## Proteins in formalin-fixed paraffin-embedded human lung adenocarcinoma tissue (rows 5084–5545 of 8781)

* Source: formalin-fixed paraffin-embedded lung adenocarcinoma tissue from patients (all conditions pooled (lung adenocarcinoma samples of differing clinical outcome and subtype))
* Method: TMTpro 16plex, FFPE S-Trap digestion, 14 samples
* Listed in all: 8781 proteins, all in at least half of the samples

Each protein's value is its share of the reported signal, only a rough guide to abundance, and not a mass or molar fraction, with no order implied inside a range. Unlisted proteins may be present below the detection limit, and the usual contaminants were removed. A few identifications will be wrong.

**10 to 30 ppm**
Gene	Protein
ABCA1	Phospholipid-transporting ATPase ABCA1
ABHD4	(Lyso)-N-acylphosphatidylethanolamine lipase
ABT1	Activator of basal transcription 1
ACP6	Lysophosphatidic acid phosphatase type 6
ACTR3B	Actin-related protein 3B
ADAP1	Arf-GAP with dual PH domain-containing protein 1
ADGRA2	Adhesion G protein-coupled receptor A2
ADISSP	Adipose-secreted signaling protein
ADPRH	ADP-ribosylhydrolase ARH1
AFTPH	Aftiphilin
AGAP2	Arf-GAP with GTPase, ANK repeat and PH domain-containing protein 2
AGO3	Protein argonaute-3
AKAP10	A-kinase anchor protein 10, mitochondrial
ANKRD27	Ankyrin repeat domain-containing protein 27
ANTXR1	Anthrax toxin receptor 1
AP3S2	AP-3 complex subunit sigma-2
AP4M1	AP-4 complex subunit mu-1
AP5B1	AP-5 complex subunit beta-1
AP5S1	AP-5 complex subunit sigma-1
APOBEC3C	DNA dC->dU-editing enzyme APOBEC-3C
APTX	Aprataxin
ARG2	Arginase-2, mitochondrial
ARID2	AT-rich interactive domain-containing protein 2
ARL6	ADP-ribosylation factor-like protein 6
ARMCX1	Armadillo repeat-containing X-linked protein 1
ARPP19	cAMP-regulated phosphoprotein 19
ARSD	Arylsulfatase D
ARVCF	Splicing regulator ARVCF
ATAD2	ATPase family AAA domain-containing protein 2
ATP7A	Copper-transporting ATPase 1
ATR	Serine/threonine-protein kinase ATR
ATXN1L	Ataxin-1-like
ATXN3	Ataxin-3
B4GAT1	Beta-1,4-glucuronyltransferase 1
BAD	Bcl2-associated agonist of cell death
BCL10	B-cell lymphoma/leukemia 10
BCL7C	B-cell CLL/lymphoma 7 protein family member C
BHLHA15	Class A basic helix-loop-helix protein 15
BIN3	Bridging integrator 3
BLOC1S2	Biogenesis of lysosome-related organelles complex 1 subunit 2
BLTP3A	Bridge-like lipid transfer protein family member 3A
BMI1	Polycomb complex protein BMI-1
BPIFB2	BPI fold-containing family B member 2
BRD3	Bromodomain-containing protein 3
BRD8	Bromodomain-containing protein 8
BTD	Biotinidase
BTN2A1	Butyrophilin subfamily 2 member A1
BTN3A3	Butyrophilin subfamily 3 member A3
BUD23	18S rRNA (guanine-N(7))-methyltransferase
C11orf96	Uncharacterized protein C11orf96
C15orf40	UPF0235 protein C15orf40
C19orf47	Uncharacterized protein C19orf47
C1orf50	Uncharacterized protein C1orf50
C2orf49	Ashwin
C4BPB	C4b-binding protein beta chain
C5AR1	C5a anaphylatoxin chemotactic receptor 1
C5orf24	UPF0461 protein C5orf24
C6orf47	Uncharacterized protein C6orf47
C9orf78	Splicing factor C9orf78
CAAP1	Caspase activity and apoptosis inhibitor 1
CADM1	Cell adhesion molecule 1
CALCOCO2	Calcium-binding and coiled-coil domain-containing protein 2
CAMKK2	Calcium/calmodulin-dependent protein kinase kinase 2
CAMLG	Guided entry of tail-anchored proteins factor CAMLG
CASC3	Protein CASC3
CASKIN2	Caskin-2
CBX4	E3 SUMO-protein ligase CBX4
CCDC137	Coiled-coil domain-containing protein 137
CCM2	Cerebral cavernous malformations 2 protein
CCN1	CCN family member 1
CCNH	Cyclin-H
CD248	Endosialin
CD36	Platelet glycoprotein 4
CD3E	T-cell surface glycoprotein CD3 epsilon chain
CD53	Leukocyte surface antigen CD53
CD74	HLA class II histocompatibility antigen gamma chain
CD84	SLAM family member 5
CD93	Complement component C1q receptor
CDH11	Cadherin-11
CDK18	Cyclin-dependent kinase 18
CDKAL1	Threonylcarbamoyladenosine tRNA methylthiotransferase
CDS1	Phosphatidate cytidylyltransferase 1
CERS6	Ceramide synthase 6
CFAP298	Cilia- and flagella-associated protein 298
CFHR1	Complement factor H-related protein 1
CHCHD1	Small ribosomal subunit protein mS37
CHRAC1	Chromatin accessibility complex protein 1
CHST14	Carbohydrate sulfotransferase 14
CHUK	Inhibitor of nuclear factor kappa-B kinase subunit alpha
CIAO2A	Cytosolic iron-sulfur assembly component 2A
CLCN3	H(+)/Cl(-) exchange transporter 3
CLEC11A	C-type lectin domain family 11 member A
CLTA	Clathrin light chain A
CNOT6L	CCR4-NOT transcription complex subunit 6-like
COL10A1	Collagen alpha-1(X) chain
COL2A1	Collagen alpha-1(II) chain
COL6A6	Collagen alpha-6(VI) chain
COLEC12	Collectin-12
COMMD10	COMM domain-containing protein 10
COMMD7	COMM domain-containing protein 7
CORO2B	Coronin-2B
COX20	Cytochrome c oxidase assembly protein COX20, mitochondrial
CRK	Adapter molecule crk
CRTC1	CREB-regulated transcription coactivator 1
CTDSPL2	CTD small phosphatase-like protein 2
CTSF	Cathepsin F
CTU2	Cytoplasmic tRNA 2-thiolation protein 2
CUL7	Cullin-7
CXCL12	Stromal cell-derived factor 1
CYP2A6	Cytochrome P450 2A6
CYP4X1	Cytochrome P450 4X1
DCAF11	DDB1- and CUL4-associated factor 11
DCAKD	Dephospho-CoA kinase domain-containing protein
DCTN6	Dynactin subunit 6
DDHD2	Triacylglycerol hydrolase DDHD2
DDX28	Probable ATP-dependent RNA helicase DDX28
DDX31	ATP-dependent DNA helicase DDX31
DDX49	Probable ATP-dependent RNA helicase DDX49
DENND4B	DENN domain-containing protein 4B
DGUOK	Deoxyguanosine kinase, mitochondrial
DHFR	Dihydrofolate reductase
DHX37	Probable ATP-dependent RNA helicase DHX37
DMAC2L	ATP synthase subunit s, mitochondrial
DNAJC21	DnaJ homolog subfamily C member 21
DOHH	Deoxyhypusine hydroxylase
DPM3	Dolichol-phosphate mannosyltransferase subunit 3
DPY19L3	Protein C-mannosyl-transferase DPY19L3
DSN1	Kinetochore-associated protein DSN1 homolog
DVL2	Segment polarity protein dishevelled homolog DVL-2
EED	Polycomb protein EED
EEF1D	Elongation factor 1-delta
EEF2K	Eukaryotic elongation factor 2 kinase
EIF1AD	Probable RNA-binding protein EIF1AD
EIF1AX	Eukaryotic translation initiation factor 1A, X-chromosomal
EIF2AK4	eIF-2-alpha kinase GCN2
EIF5A2	Eukaryotic translation initiation factor 5A-2
ELF1	ETS-related transcription factor Elf-1
ELP6	Elongator complex protein 6
ENPP6	Glycerophosphocholine cholinephosphodiesterase ENPP6
ENTPD6	Ectonucleoside triphosphate diphosphohydrolase 6
EPB41L3	Band 4.1-like protein 3
ETV6	Transcription factor ETV6
F3	Tissue factor
FADS2	Acyl-CoA 6-desaturase
FAM120C	Constitutive coactivator of PPAR-gamma-like protein 2
FAM98C	Protein FAM98C
FBXL20	F-box/LRR-repeat protein 20
FBXO21	F-box only protein 21
FCGR2B	Low affinity immunoglobulin gamma Fc region receptor II-b
FES	Tyrosine-protein kinase Fes/Fps
FGD4	FYVE, RhoGEF and PH domain-containing protein 4
FGGY	FGGY carbohydrate kinase domain-containing protein
FHL3	Four and a half LIM domains protein 3
FIG4	Polyphosphoinositide phosphatase
FMC1	Protein FMC1 homolog
FOLH1	Glutamate carboxypeptidase 2
FOXG1	Forkhead box protein G1
FOXK2	Forkhead box protein K2
FOXP1	Forkhead box protein P1
FRK	Tyrosine-protein kinase FRK
FSTL1	Follistatin-related protein 1
GABPB1	GA-binding protein subunit beta-1
GALNT6	Polypeptide N-acetylgalactosaminyltransferase 6
GAP43	Neuromodulin
GDF15	Growth/differentiation factor 15
GDPD1	Lysophospholipase D GDPD1
GDPD3	Lysophospholipase D GDPD3
GFM2	Ribosome-releasing factor 2, mitochondrial
GGT1	Glutathione hydrolase 1 proenzyme
GID8	Glucose-induced degradation protein 8 homolog
GIMAP5	GTPase IMAP family member 5
GLCE	D-glucuronyl C5-epimerase
GLRX5	Glutaredoxin-related protein 5, mitochondrial
GMPR	GMP reductase 1
GNB1L	Guanine nucleotide-binding protein subunit beta-like protein 1
GNG2	Guanine nucleotide-binding protein G(I)/G(S)/G(O) subunit gamma-2
GORASP1	Golgi reassembly-stacking protein 1
GP2	Pancreatic secretory granule membrane major glycoprotein GP2
GPLD1	Phosphatidylinositol-glycan-specific phospholipase D
GPR107	Protein GPR107
GPR158	Metabotropic glycine receptor
GPRIN1	G protein-regulated inducer of neurite outgrowth 1
GRB7	Growth factor receptor-bound protein 7
GRHL2	Grainyhead-like protein 2 homolog
GRK6	G protein-coupled receptor kinase 6
GSK3A	Glycogen synthase kinase-3 alpha
GTF2E2	Transcription initiation factor IIE subunit beta
GTF2H4	General transcription factor IIH subunit 4
GZMA	Granzyme A
HERC1	Probable E3 ubiquitin-protein ligase HERC1
HLA-C	HLA class I histocompatibility antigen, C alpha chain
HLA-DQA1	HLA class II histocompatibility antigen, DQ alpha 1 chain
HLA-F	HLA class I histocompatibility antigen, alpha chain F
HMGA2	High mobility group protein HMGI-C
HPF1	Histone PARylation factor 1
HPGDS	Hematopoietic prostaglandin D synthase
HSD17B6	17-beta-hydroxysteroid dehydrogenase type 6
HSD17B7	3-keto-steroid reductase/17-beta-hydroxysteroid dehydrogenase 7
ICAM2	Intercellular adhesion molecule 2
IFIH1	Interferon-induced helicase C domain-containing protein 1
IFRD1	Interferon-related developmental regulator 1
IGHV1-2	Immunoglobulin heavy variable 1-2
IGHV4-4	Immunoglobulin heavy variable 4-4
IMMT	MICOS complex subunit MIC60
INPP5F	Phosphatidylinositide phosphatase SAC2
INTS2	Integrator complex subunit 2
IPO13	Importin-13
IQSEC1	IQ motif and SEC7 domain-containing protein 1
ITIH5	Inter-alpha-trypsin inhibitor heavy chain H5
KCTD10	BTB/POZ domain-containing adapter for CUL3-mediated RhoA degradation protein 3
KHNYN	Protein KHNYN
KIAA0319L	Dyslexia-associated protein KIAA0319-like protein
KIF3A	Kinesin-like protein KIF3A
KIFC1	Kinesin-like protein KIFC1
KLC3	Kinesin light chain 3
KMT2D	Histone-lysine N-methyltransferase 2D
KNOP1	Lysine-rich nucleolar protein 1
KTI12	Protein KTI12 homolog
LDAH	Lipid droplet-associated hydrolase
LGALS4	Galectin-4
LLPH	Protein LLP homolog
LPCAT3	Lysophospholipid acyltransferase 5
LSM1	U6 snRNA-associated Sm-like protein LSm1
LYSMD2	LysM and putative peptidoglycan-binding domain-containing protein 2
MAGED1	Melanoma-associated antigen D1
MAN2A2	Alpha-mannosidase 2x
MAP2K6	Dual specificity mitogen-activated protein kinase kinase 6
MAP2K7	Dual specificity mitogen-activated protein kinase kinase 7
MAP3K2	Mitogen-activated protein kinase kinase kinase 2
MAP3K5	Mitogen-activated protein kinase kinase kinase 5
MAP6D1	MAP6 domain-containing protein 1
MARCHF5	E3 ubiquitin-protein ligase MARCHF5
MBD3	Methyl-CpG-binding domain protein 3
MBOAT2	Membrane-bound glycerophospholipid O-acyltransferase 2
MCEE	Methylmalonyl-CoA epimerase, mitochondrial
MED15	Mediator of RNA polymerase II transcription subunit 15
MED30	Mediator of RNA polymerase II transcription subunit 30
MED4	Mediator of RNA polymerase II transcription subunit 4
METRNL	Meteorin-like protein
METTL26	Methyltransferase-like 26
MFN1	Mitofusin-1
MGME1	Mitochondrial genome maintenance exonuclease 1
MGST2	Microsomal glutathione S-transferase 2
MICAL2	[F-actin]-monooxygenase MICAL2
MICALL1	MICAL-like protein 1
MINDY1	Ubiquitin carboxyl-terminal hydrolase MINDY-1
MMP2	72 kDa type IV collagenase
MMRN2	Multimerin-2
MNAT1	CDK-activating kinase assembly factor MAT1
MORC3	MORC family CW-type zinc finger protein 3
MORF4L1	Mortality factor 4-like protein 1
MPC2	Mitochondrial pyruvate carrier 2
MPDZ	Multiple PDZ domain protein
MRM3	rRNA methyltransferase 3, mitochondrial
MST1	Hepatocyte growth factor-like protein
MTARC1	Mitochondrial amidoxime-reducing component 1
MTHFSD	Methenyltetrahydrofolate synthase domain-containing protein
MTIF3	Translation initiation factor IF-3, mitochondrial
MTMR14	Phosphatidylinositol-3,5-bisphosphate 3-phosphatase MTMR14
MTMR3	Phosphatidylinositol-3,5-bisphosphate 3-phosphatase MTMR3
MTMR6	Phosphatidylinositol-3,5-bisphosphate 3-phosphatase MTMR6
MYO5C	Unconventional myosin-Vc
N4BP1	NEDD4-binding protein 1
NAA20	N-alpha-acetyltransferase 20
NACC1	Nucleus accumbens-associated protein 1
NAT14	Probable N-acetyltransferase 14
NCBP2AS2	Protein NCBP2AS2
NCOA2	Nuclear receptor coactivator 2
NDUFA11	NADH dehydrogenase [ubiquinone] 1 alpha subcomplex subunit 11
NEO1	Neogenin
NHLRC3	NHL repeat-containing protein 3
NOTCH3	Neurogenic locus notch homolog protein 3
NR0B1	Nuclear receptor subfamily 0 group B member 1
NT5C3B	7-methylguanosine phosphate-specific 5'-nucleotidase
NUDT1	Oxidized purine nucleoside triphosphate hydrolase
OASL	2'-5'-oligoadenylate synthase-like protein
OGFOD1	Prolyl 3-hydroxylase OGFOD1
OPA3	Optic atrophy 3 protein
ORC3	Origin recognition complex subunit 3
OSBPL5	Oxysterol-binding protein-related protein 5
OTULINL	Inactive ubiquitin thioesterase OTULINL
P3H4	Endoplasmic reticulum protein SC65
PACS2	Phosphofurin acidic cluster sorting protein 2
PARVG	Gamma-parvin
PCBP3	Poly(rC)-binding protein 3
PCDH1	Protocadherin-1
PCNT	Pericentrin
PCTP	Phosphatidylcholine transfer protein
PCYOX1L	Prenylcysteine oxidase 1-like
PEX3	Peroxisomal biogenesis factor 3
PEX5	Peroxisomal targeting signal 1 receptor
PGC	Gastricsin
PHACTR4	Phosphatase and actin regulator 4
PHKA2	Phosphorylase b kinase regulatory subunit alpha, liver isoform
PI4K2B	Phosphatidylinositol 4-kinase type 2-beta
PIGO	GPI ethanolamine phosphate transferase 3, catalytic subunit
PIP4P1	Type 1 phosphatidylinositol 4,5-bisphosphate 4-phosphatase
PITPNC1	Cytoplasmic phosphatidylinositol transfer protein 1
PLA2G15	Lysosomal phospholipase A and acyltransferase
PLA2G2A	Phospholipase A2, membrane associated
PLAUR	Urokinase plasminogen activator surface receptor
PLEKHF2	Pleckstrin homology domain-containing family F member 2
PLEKHM2	Pleckstrin homology domain-containing family M member 2
PLPP3	Phospholipid phosphatase 3
PLXNA1	Plexin-A1
PMM1	Phosphomannomutase 1
PODN	Podocan
PODXL	Podocalyxin
POGK	Pogo transposable element with KRAB domain
POLR3B	DNA-directed RNA polymerase III subunit RPC2
POLR3D	DNA-directed RNA polymerase III subunit RPC4
POP7	Ribonuclease P protein subunit p20
PPHLN1	Periphilin-1
PPM1H	Protein phosphatase 1H
PPP1CC	Serine/threonine-protein phosphatase PP1-gamma catalytic subunit
PPP1R11	E3 ubiquitin-protein ligase PPP1R11
PPP1R1B	Protein phosphatase 1 regulatory subunit 1B
PRF1	Perforin-1
PRPF18	Pre-mRNA-splicing factor 18
PRPF39	Pre-mRNA-processing factor 39
PRRC2B	Protein PRRC2B
PSEN1	Presenilin-1
PTCD1	Pentatricopeptide repeat-containing protein 1, mitochondrial
PTPA	Serine/threonine-protein phosphatase 2A activator
PTPRA	Receptor-type tyrosine-protein phosphatase alpha
PTPRZ1	Receptor-type tyrosine-protein phosphatase zeta
PUDP	Pseudouridine-5'-phosphatase
PVR	Poliovirus receptor
PZP	Pregnancy zone protein
Q6ZMK1	Cysteine and histidine-rich protein 1
Q6ZSR9	Uncharacterized protein FLJ45252
Q9Y2S0	DNA-directed RNA polymerases I and III subunit RPAC2
QRSL1	Glutamyl-tRNA(Gln) amidotransferase subunit A, mitochondrial
RAB20	Ras-related protein Rab-20
RABGAP1L	Rab GTPase-activating protein 1-like
RABIF	Guanine nucleotide exchange factor MSS4
RAPGEF2	Rap guanine nucleotide exchange factor 2
RAPGEF6	Rap guanine nucleotide exchange factor 6
RARS2	Probable arginine--tRNA ligase, mitochondrial
RASA2	Ras GTPase-activating protein 2
RBCK1	RanBP-type and C3HC4-type zinc finger-containing protein 1
RBM19	Probable RNA-binding protein 19
RBM4	RNA-binding protein 4
RBMX2	RNA-binding motif protein, X-linked 2
RBP1	Retinol-binding protein 1
RBPMS	RNA-binding protein with multiple splicing
RCOR3	REST corepressor 3
RECQL5	ATP-dependent DNA helicase Q5
REPS2	RalBP1-associated Eps domain-containing protein 2
RETREG3	Reticulophagy regulator 3
REV3L	DNA polymerase zeta catalytic subunit
REXO4	RNA exonuclease 4
RHPN2	Rhophilin-2
RIN3	Ras and Rab interactor 3
RIOK1	Serine/threonine-protein kinase RIO1
RNF113A	E3 ubiquitin-protein ligase RNF113A
RNF181	E3 ubiquitin-protein ligase RNF181
RPS6KA5	Ribosomal protein S6 kinase alpha-5
RTF2	Replication termination factor 2
RUFY2	RUN and FYVE domain-containing protein 2
RUSC1	AP-4 complex accessory subunit RUSC1
RWDD1	RWD domain-containing protein 1
SAP130	Histone deacetylase complex subunit SAP130
SCYL3	Protein-associating with the carboxyl-terminal domain of ezrin
SDC2	Syndecan-2
SEMA3B	Semaphorin-3B
SENP3	Sentrin-specific protease 3
SERPINA10	Protein Z-dependent protease inhibitor
SETD1A	Histone-lysine N-methyltransferase SETD1A
SETD2	Histone-lysine N-methyltransferase SETD2
SETDB1	Histone-lysine N-methyltransferase SETDB1
SETX	Probable helicase senataxin
SFRP2	Secreted frizzled-related protein 2
SH3D19	SH3 domain-containing protein 19
SIRT3	NAD-dependent protein deacetylase sirtuin-3, mitochondrial
SLC1A3	Excitatory amino acid transporter 1
SLC25A25	Mitochondrial adenyl nucleotide antiporter SLC25A25
SLC25A46	Mitochondrial outer membrane protein SLC25A46
SLC4A4	Electrogenic sodium bicarbonate cotransporter 1
SLC8A2	Sodium/calcium exchanger 2
SLC9A1	Sodium/hydrogen exchanger 1
SMARCD1	SWI/SNF-related matrix-associated actin-dependent regulator of chromatin subfamily D member 1
SMG5	Nonsense-mediated mRNA decay factor SMG5
SMIM12	Small integral membrane protein 12
SMPD1	Sphingomyelin phosphodiesterase
SNCB	Beta-synuclein
SNRNP27	U4/U6.U5 small nuclear ribonucleoprotein 27 kDa protein
SOWAHC	Ankyrin repeat domain-containing protein SOWAHC
SPATS2	Spermatogenesis-associated serine-rich protein 2
SPECC1	Cytospin-B
SPG7	Mitochondrial inner membrane m-AAA protease component paraplegin
SPOUT1	28S rRNA (uridine-N(3))-methyltransferase
SPP2	Secreted phosphoprotein 24
SPPL2B	Signal peptide peptidase-like 2B
SRFBP1	Serum response factor-binding protein 1
ST3GAL1	CMP-N-acetylneuraminate-beta-galactosamide-alpha-2,3-sialyltransferase 1
STK25	Serine/threonine-protein kinase 25
STOML3	Stomatin-like protein 3
SUMF1	Formylglycine-generating enzyme
SYT1	Synaptotagmin-1
TACC3	Transforming acidic coiled-coil-containing protein 3
TAF6L	TAF6-like RNA polymerase II p300/CBP-associated factor-associated factor 65 kDa subunit 6L
TAF7	Transcription initiation factor TFIID subunit 7
TAPT1	Transmembrane anterior posterior transformation protein 1 homolog
TARBP2	RISC-loading complex subunit TARBP2
TAX1BP1	Tax1-binding protein 1
TBC1D2B	TBC1 domain family member 2B
TBCK	TBC domain-containing protein kinase-like protein
TECPR2	Tectonin beta-propeller repeat-containing protein 2
TIMM29	Mitochondrial import inner membrane translocase subunit Tim29
TMEM106B	Transmembrane protein 106B
TMEM119	Transmembrane protein 119
TMEM208	Transmembrane protein 208
TMUB1	Transmembrane and ubiquitin-like domain-containing protein 1
TNRC18	Trinucleotide repeat-containing gene 18 protein
TP53BP2	Apoptosis-stimulating of p53 protein 2
TRAPPC11	Trafficking protein particle complex subunit 11
TRAPPC2L	Trafficking protein particle complex subunit 2-like protein
TRUB1	Pseudouridylate synthase TRUB1
TSC22D2	TSC22 domain family protein 2
TSPYL1	Testis-specific Y-encoded-like protein 1
TTC39B	Tetratricopeptide repeat protein 39B
TTC9	Tetratricopeptide repeat protein 9A
TTC9C	Tetratricopeptide repeat protein 9C
TTI1	TELO2-interacting protein 1 homolog
TUBAL3	Tubulin alpha chain-like 3
TUBB2A	Tubulin beta-2A chain
TYK2	Non-receptor tyrosine-protein kinase TYK2
UBE2D3	Ubiquitin-conjugating enzyme E2 D3
UBL5	Ubiquitin-like protein 5
UBR3	E3 ubiquitin-protein ligase UBR3
UPF3B	Regulator of nonsense transcripts 3B
UQCC1	Ubiquinol-cytochrome c reductase complex assembly factor 1
URB1	Nucleolar pre-ribosomal-associated protein 1
URB2	Unhealthy ribosome biogenesis protein 2 homolog
USP3	Ubiquitin carboxyl-terminal hydrolase 3
UXS1	UDP-glucuronic acid decarboxylase 1
VGF	Neurosecretory protein VGF
VKORC1	Vitamin K epoxide reductase complex subunit 1
VPS13A	Intermembrane lipid transfer protein VPS13A
VPS45	Vacuolar protein sorting-associated protein 45
VRK2	Serine/threonine-protein kinase VRK2
VSIG4	V-set and immunoglobulin domain-containing protein 4
WAC	WW domain-containing adapter protein with coiled-coil
WARS2	Tryptophan--tRNA ligase, mitochondrial
WASHC2A	WASH complex subunit 2A
WASHC3	WASH complex subunit 3
WDR47	WD repeat-containing protein 47
WDR59	GATOR2 complex protein WDR59
WDSUB1	WD repeat, SAM and U-box domain-containing protein 1
WNT5A	Protein Wnt-5a
YEATS4	YEATS domain-containing protein 4
YIPF6	Protein YIPF6
ZC3HAV1L	Zinc finger CCCH-type antiviral protein 1-like
ZDHHC20	Palmitoyltransferase ZDHHC20
ZFYVE1	Zinc finger FYVE domain-containing protein 1
ZFYVE16	Zinc finger FYVE domain-containing protein 16
ZFYVE26	Zinc finger FYVE domain-containing protein 26
ZNF281	Zinc finger protein 281
ZNF512B	Zinc finger protein 512B
ZNF787	Zinc finger protein 787
ZNF808	Zinc finger protein 808